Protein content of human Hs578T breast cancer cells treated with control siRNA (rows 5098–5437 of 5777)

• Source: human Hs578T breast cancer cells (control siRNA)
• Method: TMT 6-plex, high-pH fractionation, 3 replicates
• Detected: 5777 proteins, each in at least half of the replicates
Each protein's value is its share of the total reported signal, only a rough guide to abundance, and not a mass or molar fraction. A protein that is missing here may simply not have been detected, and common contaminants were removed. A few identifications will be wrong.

MIDEAS (Mitotic deacetylase-associated SANT domain protein): 8.4 ppm; SUGP1 (SURP and G-patch domain-containing protein 1): 8.4 ppm; IFT140 (Intraflagellar transport protein 140 homolog): 8.4 ppm; LPCAT3 (Lysophospholipid acyltransferase 5): 8.4 ppm; GID8 (Glucose-induced degradation protein 8 homolog): 8.4 ppm; TIMM17A (Mitochondrial import inner membrane translocase subunit Tim17-A): 8.4 ppm; NCOA7 (Nuclear receptor coactivator 7): 8.4 ppm; PSMB10 (Proteasome subunit beta type-10): 8.4 ppm; ACSS2 (Acetyl-coenzyme A synthetase, cytoplasmic): 8.4 ppm; SMPD1 (Sphingomyelin phosphodiesterase): 8.3 ppm; UBE2J2 (Ubiquitin-conjugating enzyme E2 J2): 8.3 ppm; NID2 (Nidogen-2): 8.3 ppm; SLAIN2 (SLAIN motif-containing protein 2): 8.3 ppm; USF1 (Upstream stimulatory factor 1): 8.3 ppm; ARMH3 (Armadillo-like helical domain-containing protein 3): 8.3 ppm; IRAK1 (Interleukin-1 receptor-associated kinase 1): 8.3 ppm; OSBPL2 (Oxysterol-binding protein-related protein 2): 8.3 ppm; TGFBRAP1 (Transforming growth factor-beta receptor-associated protein 1): 8.3 ppm; MNS1 (Meiosis-specific nuclear structural protein 1): 8.3 ppm; MPI (Mannose-6-phosphate isomerase): 8.3 ppm; EPB41L5 (Band 4.1-like protein 5): 8.2 ppm; TRIM21 (E3 ubiquitin-protein ligase TRIM21): 8.2 ppm; CHEK2 (Serine/threonine-protein kinase Chk2): 8.2 ppm; TSPAN31 (Tetraspanin-31): 8.2 ppm; PHF1 (PHD finger protein 1): 8.2 ppm; NFKBIB (NF-kappa-B inhibitor beta): 8.2 ppm.
INPP5B (Type II inositol 1,4,5-trisphosphate 5-phosphatase): 8.2 ppm; SMYD5 (Protein-lysine N-trimethyltransferase SMYD5): 8.2 ppm; SLC7A6 (Y+L amino acid transporter 2): 8.2 ppm; RPS6KA5 (Ribosomal protein S6 kinase alpha-5): 8.1 ppm; AGO1 (Protein argonaute-1): 8.1 ppm; MIB2 (E3 ubiquitin-protein ligase MIB2): 8.1 ppm; WDCP (WD repeat and coiled-coil-containing protein): 8.1 ppm; PSMG3 (Proteasome assembly chaperone 3): 8.1 ppm; UVRAG (UV radiation resistance-associated gene protein): 8.1 ppm; PLD1 (Phospholipase D1): 8.1 ppm; MVK (Mevalonate kinase): 8.1 ppm; PLPP2 (Phospholipid phosphatase 2): 8.1 ppm; MAN2A2 (Alpha-mannosidase 2x): 8.1 ppm; AHDC1 (Transcription factor Gibbin): 8.1 ppm; CAMK1D (Calcium/calmodulin-dependent protein kinase type 1D): 8.1 ppm; CACUL1 (CDK2-associated and cullin domain-containing protein 1): 8.1 ppm; FLYWCH1 (FLYWCH-type zinc finger-containing protein 1): 8.1 ppm; ALDH1A2 (Retinal dehydrogenase 2): 8 ppm; ZDHHC13 (Palmitoyltransferase ZDHHC13): 8 ppm; SMIM19 (Small integral membrane protein 19): 8 ppm; ARL6 (ADP-ribosylation factor-like protein 6): 8 ppm; SNX13 (Sorting nexin-13): 8 ppm; CYP2S1 (Cytochrome P450 2S1): 8 ppm; AMIGO2 (Amphoterin-induced protein 2): 8 ppm; AMOTL2 (Angiomotin-like protein 2): 8 ppm; ADAMTS12 (A disintegrin and metalloproteinase with thrombospondin motifs 12): 7.9 ppm.
ANO8 (Anoctamin-8): 7.9 ppm; CFAP36 (Cilia- and flagella-associated protein 36): 7.9 ppm; KANK1 (KN motif and ankyrin repeat domain-containing protein 1): 7.9 ppm; TUT7 (Terminal uridylyltransferase 7): 7.9 ppm; KATNA1 (Katanin p60 ATPase-containing subunit A1): 7.9 ppm; GIT1 (ARF GTPase-activating protein GIT1): 7.9 ppm; TTF2 (Transcription termination factor 2): 7.9 ppm; PEX6 (Peroxisomal ATPase PEX6): 7.9 ppm; ALAS1 (5-aminolevulinate synthase, non-specific, mitochondrial): 7.9 ppm; FUT11 (GDP-fucose protein O-fucosyltransferase 4): 7.9 ppm; RNF31 (E3 ubiquitin-protein ligase RNF31): 7.9 ppm; CKAP2 (Cytoskeleton-associated protein 2): 7.9 ppm; POMGNT2 (Protein O-linked-mannose beta-1,4-N-acetylglucosaminyltransferase 2): 7.9 ppm; STARD7 (StAR-related lipid transfer protein 7, mitochondrial): 7.8 ppm; RPE (Ribulose-phosphate 3-epimerase): 7.8 ppm; ARAF (ARAF protein): 7.8 ppm; COMMD5 (COMM domain-containing protein 5): 7.8 ppm; TBCK (TBC domain-containing protein kinase-like protein): 7.8 ppm; GMFB (Glia maturation factor beta): 7.8 ppm; BCL10 (B-cell lymphoma/leukemia 10): 7.8 ppm; TBC1D9B (TBC1 domain family member 9B): 7.8 ppm; NELFE (Negative elongation factor E): 7.8 ppm; ZFC3H1 (Zinc finger C3H1 domain-containing protein): 7.8 ppm; ATRX (Transcriptional regulator ATRX): 7.8 ppm; PARP2 (Poly [ADP-ribose] polymerase 2): 7.8 ppm; EHMT1 (Histone-lysine N-methyltransferase EHMT1): 7.8 ppm.
ZNF446 (Zinc finger protein 446): 7.8 ppm; BAIAP2L1 (BAR/IMD domain-containing adapter protein 2-like 1): 7.8 ppm; ABCC10 (ATP-binding cassette sub-family C member 10): 7.7 ppm; KIAA1549L (UPF0606 protein KIAA1549L): 7.7 ppm; GALNT10 (Polypeptide N-acetylgalactosaminyltransferase 10): 7.7 ppm; ADO (2-aminoethanethiol dioxygenase): 7.7 ppm; COPS7B (COP9 signalosome complex subunit 7b): 7.7 ppm; FXN (Frataxin, mitochondrial): 7.7 ppm; PIGO (GPI ethanolamine phosphate transferase 3, catalytic subunit): 7.6 ppm; IRAG1 (Inositol 1,4,5-triphosphate receptor associated 1): 7.6 ppm; WDSUB1 (WD repeat, SAM and U-box domain-containing protein 1): 7.6 ppm; ESS2 (Splicing factor ESS-2 homolog): 7.6 ppm; SPPL2A (Signal peptide peptidase-like 2A): 7.6 ppm; EPPK1 (Epiplakin): 7.6 ppm; ARHGEF11 (Rho guanine nucleotide exchange factor 11): 7.6 ppm; IRAK4 (Interleukin-1 receptor-associated kinase 4): 7.6 ppm; PLXNA3 (Plexin-A3): 7.6 ppm; C1GALT1C1 (C1GALT1-specific chaperone 1): 7.6 ppm; TRIM13 (E3 ubiquitin-protein ligase TRIM13): 7.6 ppm; DDX60 (Probable ATP-dependent RNA helicase DDX60): 7.6 ppm; TMEM39A (Transmembrane protein 39A): 7.6 ppm; TMEM104 (Transmembrane protein 104): 7.6 ppm; TYK2 (Non-receptor tyrosine-protein kinase TYK2): 7.6 ppm; GTF2H1 (General transcription factor IIH subunit 1): 7.6 ppm; ZBTB7A (Zinc finger and BTB domain-containing protein 7A): 7.6 ppm; ABCD4 (Lysosomal cobalamin transporter ABCD4): 7.5 ppm.
GNPTAB (N-acetylglucosamine-1-phosphotransferase subunits alpha/beta): 7.5 ppm; RNF13 (E3 ubiquitin-protein ligase RNF13): 7.5 ppm; FN3KRP (Ketosamine-3-kinase): 7.5 ppm; NAA40 (N-alpha-acetyltransferase 40): 7.5 ppm; MIB1 (E3 ubiquitin-protein ligase MIB1): 7.4 ppm; WDR91 (WD repeat-containing protein 91): 7.4 ppm; CCN4 (CCN family member 4): 7.4 ppm; IPO8 (Importin-8): 7.4 ppm; TGIF1 (Homeobox protein TGIF1): 7.4 ppm; ZNF451 (E3 SUMO-protein ligase ZNF451): 7.4 ppm; PKP4 (Plakophilin-4): 7.4 ppm; NAA30 (N-alpha-acetyltransferase 30): 7.4 ppm; POTEKP (Putative beta-actin-like protein 3): 7.4 ppm; POLR2K (DNA-directed RNA polymerases I, II, and III subunit RPABC4): 7.4 ppm; VEGFA (Vascular endothelial growth factor A): 7.4 ppm; AIG1 (Androgen-induced gene 1 protein): 7.4 ppm; LRRC1 (Leucine-rich repeat-containing protein 1): 7.4 ppm; MNAT1 (CDK-activating kinase assembly factor MAT1): 7.4 ppm; SAP130 (Histone deacetylase complex subunit SAP130): 7.3 ppm; C1QTNF5 (Complement C1q tumor necrosis factor-related protein 5): 7.3 ppm; WWC3 (Protein WWC3): 7.3 ppm; ZNF264 (Zinc finger protein 264): 7.3 ppm; HEATR5A (HEAT repeat-containing protein 5A): 7.3 ppm; TLK1 (Serine/threonine-protein kinase tousled-like 1): 7.3 ppm; FAM20C (Extracellular serine/threonine protein kinase FAM20C): 7.3 ppm; AHCYL2 (Adenosylhomocysteinase 3): 7.2 ppm.
SMIM26 (Small integral membrane protein 26): 7.2 ppm; PTX3 (Pentraxin-related protein PTX3): 7.2 ppm; JARID2 (Protein Jumonji): 7.2 ppm; ARHGAP23 (Rho GTPase-activating protein 23): 7.2 ppm; DSN1 (Kinetochore-associated protein DSN1 homolog): 7.2 ppm; TRMT61A (tRNA (adenine(58)-N(1))-methyltransferase catalytic subunit TRMT61A): 7.2 ppm; PRSS21 (Testisin): 7.2 ppm; MAFK (Transcription factor MafK): 7.2 ppm; MAU2 (MAU2 chromatid cohesion factor homolog): 7.2 ppm; RBM33 (RNA-binding protein 33): 7.1 ppm; TMOD2 (Tropomodulin-2): 7.1 ppm; PRKG1 (cGMP-dependent protein kinase 1): 7.1 ppm; SH3BP5L (SH3 domain-binding protein 5-like): 7.1 ppm; COG2 (Conserved oligomeric Golgi complex subunit 2): 7.1 ppm; GRAMD2B (GRAM domain-containing protein 2B): 7.1 ppm; PAFAH2 (Platelet-activating factor acetylhydrolase 2, cytoplasmic): 7.1 ppm; RHOB (Rho-related GTP-binding protein RhoB): 7.1 ppm; CBLB (E3 ubiquitin-protein ligase CBL-B): 7.1 ppm; ALAD (Delta-aminolevulinic acid dehydratase): 7 ppm; NECAP1 (Adaptin ear-binding coat-associated protein 1): 7 ppm; KDELR3 (ER lumen protein-retaining receptor 3): 7 ppm; ZFYVE26 (Zinc finger FYVE domain-containing protein 26): 7 ppm; CALCOCO2 (Calcium-binding and coiled-coil domain-containing protein 2): 7 ppm; PRPF18 (Pre-mRNA-splicing factor 18): 7 ppm; ATF6 (Cyclic AMP-dependent transcription factor ATF-6 alpha): 7 ppm; GALT (Galactose-1-phosphate uridylyltransferase): 7 ppm.
INTS14 (Integrator complex subunit 14): 6.9 ppm; EDEM2 (ER degradation-enhancing alpha-mannosidase-like protein 2): 6.9 ppm; NISCH (Nischarin): 6.9 ppm; SBF2 (Myotubularin-related protein 13): 6.9 ppm; USP13 (Ubiquitin carboxyl-terminal hydrolase 13): 6.9 ppm; NAA16 (N-alpha-acetyltransferase 16, NatA auxiliary subunit): 6.9 ppm; INTS9 (Integrator complex subunit 9): 6.9 ppm; CALCOCO1 (Calcium-binding and coiled-coil domain-containing protein 1): 6.9 ppm; NOCT (Nocturnin): 6.9 ppm; PDE6D (Retinal rod rhodopsin-sensitive cGMP 3',5'-cyclic phosphodiesterase subunit delta): 6.9 ppm; HSPA12A (Heat shock 70 kDa protein 12A): 6.9 ppm; AP1S2 (AP-1 complex subunit sigma-2): 6.9 ppm; PTPRS (Receptor-type tyrosine-protein phosphatase S): 6.9 ppm; WDR13 (WD repeat-containing protein 13): 6.9 ppm; RNF114 (E3 ubiquitin-protein ligase RNF114): 6.8 ppm; ZHX1 (Zinc fingers and homeoboxes protein 1): 6.8 ppm; EEF1A2 (Elongation factor 1-alpha 2): 6.8 ppm; MGAT5 (Alpha-1,6-mannosylglycoprotein 6-beta-N-acetylglucosaminyltransferase A): 6.8 ppm; CDCA5 (Sororin): 6.8 ppm; ROBO2 (Roundabout homolog 2): 6.8 ppm; VPS39 (Vam6/Vps39-like protein): 6.8 ppm; SLC39A11 (Zinc transporter ZIP11): 6.8 ppm; DCAF16 (DDB1- and CUL4-associated factor 16): 6.8 ppm; TRAPPC10 (Trafficking protein particle complex subunit 10): 6.8 ppm; MAN2B2 (Epididymis-specific alpha-mannosidase): 6.8 ppm; TYW1 (S-adenosyl-L-methionine-dependent tRNA 4-demethylwyosine synthase TYW1): 6.8 ppm.
NFAT5 (Nuclear factor of activated T-cells 5): 6.8 ppm; GLCE (D-glucuronyl C5-epimerase): 6.8 ppm; MON1B (Vacuolar fusion protein MON1 homolog B): 6.7 ppm; TMEM51 (Transmembrane protein 51): 6.7 ppm; UBE3B (Ubiquitin-protein ligase E3B): 6.7 ppm; VPS26C (Vacuolar protein sorting-associated protein 26C): 6.7 ppm; DIAPH3 (Protein diaphanous homolog 3): 6.7 ppm; RCN3 (Reticulocalbin-3): 6.7 ppm; ZNF280C (Zinc finger protein 280C): 6.6 ppm; GPAT3 (Glycerol-3-phosphate acyltransferase 3): 6.6 ppm; MOSPD1 (Motile sperm domain-containing protein 1): 6.6 ppm; ZFYVE16 (Zinc finger FYVE domain-containing protein 16): 6.6 ppm; NUDCD2 (NudC domain-containing protein 2): 6.6 ppm; KLHL12 (Kelch-like protein 12): 6.6 ppm; CPNE8 (Copine-8): 6.6 ppm; ITGA6 (Integrin alpha-6): 6.6 ppm; SIAE (Sialate O-acetylesterase): 6.6 ppm; MTHFS (5-formyltetrahydrofolate cyclo-ligase): 6.6 ppm; CNTNAP3B (Contactin-associated protein-like 3B): 6.6 ppm; PDCD2 (Programmed cell death protein 2): 6.6 ppm; TTN (Titin): 6.6 ppm; RYK (Tyrosine-protein kinase RYK): 6.6 ppm; MKKS (Alternative protein MKKS): 6.6 ppm; PID1 (PTB-containing, cubilin and LRP1-interacting protein): 6.6 ppm; GPR180 (Integral membrane protein GPR180): 6.6 ppm; SPPL2B (Signal peptide peptidase-like 2B): 6.5 ppm.
H2BC1 (Histone H2B type 1-A): 6.5 ppm; TRMT61B (tRNA (adenine(58)-N(1))-methyltransferase, mitochondrial): 6.5 ppm; GPHN (Gephyrin): 6.5 ppm; PBX1 (Pre-B-cell leukemia transcription factor 1): 6.5 ppm; TSC22D4 (TSC22 domain family protein 4): 6.5 ppm; VPS41 (Vacuolar protein sorting-associated protein 41 homolog): 6.4 ppm; RAC3 (Ras-related C3 botulinum toxin substrate 3): 6.4 ppm; MCOLN1 (Mucolipin-1): 6.4 ppm; CTU2 (Cytoplasmic tRNA 2-thiolation protein 2): 6.4 ppm; MAP3K5 (Mitogen-activated protein kinase kinase kinase 5): 6.4 ppm; HELLS (Lymphoid-specific helicase): 6.4 ppm; EXOG (Nuclease EXOG, mitochondrial): 6.4 ppm; CSTF2T (Cleavage stimulation factor subunit 2 tau variant): 6.4 ppm; NUDT12 (NAD-capped RNA hydrolase NUDT12): 6.4 ppm; FAM234B (Protein FAM234B): 6.4 ppm; IGFBP6 (Insulin-like growth factor-binding protein 6): 6.4 ppm; TRIM38 (E3 ubiquitin-protein ligase TRIM38): 6.4 ppm; PSEN1 (Presenilin-1): 6.3 ppm; ABRAXAS1 (BRCA1-A complex subunit Abraxas 1): 6.3 ppm; CHAF1A (Chromatin assembly factor 1 subunit A): 6.3 ppm; GTF2H5 (General transcription factor IIH subunit 5): 6.3 ppm; VPS50 (Syndetin): 6.3 ppm; MEN1 (Menin): 6.3 ppm; POMT1 (Protein O-mannosyl-transferase 1): 6.3 ppm; ZNHIT2 (Zinc finger HIT domain-containing protein 2): 6.3 ppm; PIK3C3 (Phosphatidylinositol 3-kinase catalytic subunit type 3): 6.3 ppm.
STXBP5 (Syntaxin-binding protein 5): 6.3 ppm; YTHDF1 (YTH domain-containing family protein 1): 6.3 ppm; SLX9 (Ribosome biogenesis protein SLX9 homolog): 6.2 ppm; PKP3 (Plakophilin-3): 6.2 ppm; GPRIN1 (G protein-regulated inducer of neurite outgrowth 1): 6.2 ppm; MYH14 (Myosin-14): 6.2 ppm; MED27 (Mediator of RNA polymerase II transcription subunit 27): 6.2 ppm; FCGRT (IgG receptor FcRn large subunit p51): 6.2 ppm; DMD (Dystrophin): 6.2 ppm; SELENOK (Selenoprotein K): 6.2 ppm; MTG2 (Mitochondrial ribosome-associated GTPase 2): 6.2 ppm; GFAP (Glial fibrillary acidic protein): 6.2 ppm; NFRKB (Nuclear factor related to kappa-B-binding protein): 6.2 ppm; MSTO1 (Protein misato homolog 1): 6.2 ppm; IL1B (Interleukin-1 beta): 6.2 ppm; TTC9C (Tetratricopeptide repeat protein 9C): 6.2 ppm; GNPDA2 (Glucosamine-6-phosphate deaminase 2): 6.2 ppm; THAP12 (52 kDa repressor of the inhibitor of the protein kinase): 6.2 ppm; ACAD10 (Acyl-CoA dehydrogenase family member 10): 6.2 ppm; FZD2 (Frizzled-2): 6.1 ppm; LAPTM4A (Lysosomal-associated transmembrane protein 4A): 6.1 ppm; FLCN (Folliculin): 6.1 ppm; TAF4 (Transcription initiation factor TFIID subunit 4): 6.1 ppm; MINDY3 (Ubiquitin carboxyl-terminal hydrolase MINDY-3): 6.1 ppm; TAF3 (Transcription initiation factor TFIID subunit 3): 6.1 ppm; PPP2R5B (Serine/threonine-protein phosphatase 2A 56 kDa regulatory subunit beta isoform): 6 ppm.
ARHGAP24 (Rho GTPase-activating protein 24): 6 ppm; WDR41 (WD repeat-containing protein 41): 6 ppm; ADCY7 (Adenylate cyclase type 7): 6 ppm; STK4 (Serine/threonine-protein kinase 4): 6 ppm; PDE5A (cGMP-specific 3',5'-cyclic phosphodiesterase): 6 ppm; NHEJ1 (Non-homologous end-joining factor 1): 6 ppm; ZRSR2 (U2 small nuclear ribonucleoprotein auxiliary factor 35 kDa subunit-related protein 2): 6 ppm; ELL (RNA polymerase II elongation factor ELL): 6 ppm; RPP40 (Ribonuclease P protein subunit p40): 6 ppm; CELF2 (CUGBP Elav-like family member 2): 6 ppm; ALDH6A1 (Methylmalonate-semialdehyde/malonate-semialdehyde dehydrogenase [acylating], mitochondrial): 6 ppm; EIF4EBP1 (Eukaryotic translation initiation factor 4E-binding protein 1): 6 ppm; CHMP4A (Charged multivesicular body protein 4a): 6 ppm; EPB41 (Protein 4.1): 6 ppm; CD14 (Monocyte differentiation antigen CD14): 5.9 ppm; BRD3 (Bromodomain-containing protein 3): 5.9 ppm; RAB30 (Ras-related protein Rab-30): 5.9 ppm; HMGCR (3-hydroxy-3-methylglutaryl-coenzyme A reductase): 5.9 ppm; TNFAIP2 (Tumor necrosis factor alpha-induced protein 2): 5.9 ppm; GATAD1 (GATA zinc finger domain-containing protein 1): 5.8 ppm; PDE10A (cAMP and cAMP-inhibited cGMP 3',5'-cyclic phosphodiesterase 10A): 5.8 ppm; GLI3 (Transcriptional activator GLI3): 5.8 ppm; OTUD4 (OTU domain-containing protein 4): 5.8 ppm; DMXL2 (DmX-like protein 2): 5.7 ppm; ANKHD1 (Ankyrin repeat and KH domain-containing protein 1): 5.7 ppm; UBL3 (Ubiquitin-like protein 3): 5.7 ppm.
STK11 (Serine/threonine-protein kinase STK11): 5.7 ppm; BICRA (BRD4-interacting chromatin-remodeling complex-associated protein): 5.7 ppm; SLC35E4 (Solute carrier family 35 member E4): 5.7 ppm; EP300 (Histone acetyltransferase p300): 5.7 ppm; TAGLN3 (Transgelin-3): 5.7 ppm; BRAP (BRCA1-associated protein): 5.6 ppm; ITGB3 (Integrin beta-3): 5.6 ppm; SRXN1 (Sulfiredoxin-1): 5.6 ppm; PMVK (Phosphomevalonate kinase): 5.6 ppm; DCLK2 (Serine/threonine-protein kinase DCLK2): 5.6 ppm; PDPK1 (3-phosphoinositide-dependent protein kinase 1): 5.6 ppm; BTBD2 (BTB/POZ domain-containing protein 2): 5.6 ppm; L3MBTL3 (Lethal(3)malignant brain tumor-like protein 3): 5.6 ppm; UBA52 (Ubiquitin-ribosomal protein eL40 fusion protein): 5.6 ppm; SMG6 (Telomerase-binding protein EST1A): 5.6 ppm; ARL10 (ADP-ribosylation factor-like protein 10): 5.6 ppm; ZNF48 (Zinc finger protein 48): 5.6 ppm; GPN1 (GPN-loop GTPase 1): 5.6 ppm; PLCD1 (1-phosphatidylinositol 4,5-bisphosphate phosphodiesterase delta-1): 5.6 ppm; SFXN5 (Sideroflexin-5): 5.5 ppm; USP3 (Ubiquitin carboxyl-terminal hydrolase 3): 5.5 ppm; CABIN1 (Calcineurin-binding protein cabin-1): 5.5 ppm; ZNF362 (Zinc finger protein 362): 5.5 ppm; DHX34 (Probable ATP-dependent RNA helicase DHX34): 5.5 ppm; PRR12 (Proline-rich protein 12): 5.5 ppm; RPS6KA1 (Ribosomal protein S6 kinase alpha-1): 5.5 ppm.
PLD2 (Phospholipase D2): 5.5 ppm; CTIF (CBP80/20-dependent translation initiation factor): 5.5 ppm; PPIP5K2 (Inositol hexakisphosphate and diphosphoinositol-pentakisphosphate kinase 2): 5.5 ppm; TOP3B (DNA topoisomerase 3-beta-1): 5.5 ppm; TNFAIP3 (Tumor necrosis factor alpha-induced protein 3): 5.5 ppm; OARD1 (ADP-ribose glycohydrolase OARD1): 5.5 ppm; UBE2F (NEDD8-conjugating enzyme UBE2F): 5.4 ppm; FTSJ1 (tRNA (cytidine(32)/guanosine(34)-2'-O)-methyltransferase): 5.4 ppm; TERF2IP (Telomeric repeat-binding factor 2-interacting protein 1): 5.4 ppm; LAMB3 (Laminin subunit beta-3): 5.4 ppm; DECR2 (Peroxisomal 2,4-dienoyl-CoA reductase [(3E)-enoyl-CoA-producing]): 5.4 ppm; RCOR3 (REST corepressor 3): 5.4 ppm; POLR1D (DNA-directed RNA polymerases I and III subunit RPAC2): 5.4 ppm; TAF5 (Transcription initiation factor TFIID subunit 5): 5.4 ppm; SPAST (Spastin): 5.3 ppm; HUS1 (Checkpoint protein HUS1): 5.3 ppm; HEATR5B (HEAT repeat-containing protein 5B): 5.3 ppm; WIPF1 (WAS/WASL-interacting protein family member 1): 5.3 ppm; RIPK4 (Receptor-interacting serine/threonine-protein kinase 4): 5.3 ppm; RUFY3 (Protein RUFY3): 5.3 ppm; CHD9 (Chromodomain-helicase-DNA-binding protein 9): 5.3 ppm; TSHZ3 (Teashirt homolog 3): 5.2 ppm; BECN1 (Beclin-1): 5.2 ppm; RFLNB (Refilin-B): 5.2 ppm; ZDHHC18 (Palmitoyltransferase ZDHHC18): 5.2 ppm; MACROH2A2 (Core histone macro-H2A.2): 5.2 ppm.
PRSS23 (Serine protease 23): 5.1 ppm; MEGF6 (Multiple epidermal growth factor-like domains protein 6): 5.1 ppm.